**cest-17 (Carboxylic ester hydrolase), Caenorhabditis elegans**

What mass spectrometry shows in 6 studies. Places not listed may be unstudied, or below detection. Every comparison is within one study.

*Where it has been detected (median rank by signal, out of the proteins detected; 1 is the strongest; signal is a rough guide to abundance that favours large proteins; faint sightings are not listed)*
- young adult — #2200 of 4900 (1 study)
- whole organism — #2800 of 5200 (2 studies, 2700 to 2900)
- whole animal — #3400 of 6000 (1 study)

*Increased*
- day 6 vs day 0, wild type — insoluble protein aggregates from Caenorhabditis elegans — 2.5x (n=3)

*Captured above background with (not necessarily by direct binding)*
- Sip1 pull-down vs pre-immune serum control, at 37 °C — antiserum co-immunoprecipitations from lysate of mixed-stage Caenorhabditis elegans worms — 3.9x (n=3)
- Hsp16.2 pull-down vs pre-immune serum control, at 37 °C — antiserum co-immunoprecipitations from lysate of mixed-stage Caenorhabditis elegans worms — 3.1x (n=3)